Title: SIM1 (Secreted beta-glucosidase SIM1) in Candida albicans [Q5AKU5]

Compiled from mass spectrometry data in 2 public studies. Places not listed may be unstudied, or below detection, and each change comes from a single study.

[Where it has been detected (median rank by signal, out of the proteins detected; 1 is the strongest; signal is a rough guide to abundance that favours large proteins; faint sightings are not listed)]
  cultured cells — #1700 of 3800 (2 studies, 710 to 2700)

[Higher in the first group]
  60 min copper stress vs before copper, wild type [Candida albicans cells]: 1.8-fold (n=2)

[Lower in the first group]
  Lee medium vs YNB minimal medium [Candida albicans SC5314 cells]: 3.6-fold (n=4)
  Spider medium vs YNB minimal medium [Candida albicans SC5314 cells]: 8-fold (n=4)